VIT_12s0142g00610 (Citrate synthase) in Vitis vinifera

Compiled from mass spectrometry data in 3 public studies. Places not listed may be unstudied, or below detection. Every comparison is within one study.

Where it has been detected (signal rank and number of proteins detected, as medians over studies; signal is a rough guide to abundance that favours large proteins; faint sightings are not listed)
• leaf petiole (Vitis vinifera with Grapevine red blotch virus): no. 680 of 4000 (1 study)
• berry skin: no. 370 of 1000 (1 study)
• berry skin (Vitis vinifera with Vitis labrusca): no. 340 of 820 (1 study)
• young leaf: no. 770 of 2400 (1 study)
• leaf petiole: no. 1000 of 3900 (1 study)
• young leaf (Vitis vinifera with Grapevine red blotch virus): no. 820 of 2400 (1 study)
• berry skin (Vitis vinifera with Vitis berlandieri with Vitis riparia): no. 560 of 1000 (1 study)
• leaf: no. 880 of 2300 (1 study)
• berry mesocarp: no. 940 of 1400 (1 study)
• leaf (Vitis vinifera with Grapevine red blotch virus): no. 1800 of 3000 (1 study)

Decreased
• veraison vs pre-veraison, in berry mesocarp of Niagara Rosada grapevine: 3.9× (n=3)
• post-veraison vs pre-veraison, in berry mesocarp of Niagara Rosada grapevine: quantified only in Pre-veraison (n=3)
• post-veraison vs veraison, in berry mesocarp of Niagara Rosada grapevine: quantified only in Veraison (n=3)